**Os03g0109600, Nascent polypeptide-associated complex subunit beta, Oryza sativa**

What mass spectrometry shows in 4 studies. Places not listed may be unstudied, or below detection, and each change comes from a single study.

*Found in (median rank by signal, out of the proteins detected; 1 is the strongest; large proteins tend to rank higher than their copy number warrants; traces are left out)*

• seed [no. 580 of 6000 (1 study)]
• leaf [no. 990 of 7700 (2 studies, 900 to 1100)]
• seedling [no. 920 of 4200 (1 study)]

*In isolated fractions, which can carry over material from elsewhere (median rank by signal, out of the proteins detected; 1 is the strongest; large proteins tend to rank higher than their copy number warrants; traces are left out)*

• leaf sheath, plasma membrane [no. 420 of 1900 (1 study)]
• etiolated seedling, plasma membrane [no. 370 of 1500 (1 study)]

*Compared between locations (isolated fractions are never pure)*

• Oryza sativa | seed vs leaf | 2.5x higher (n=3)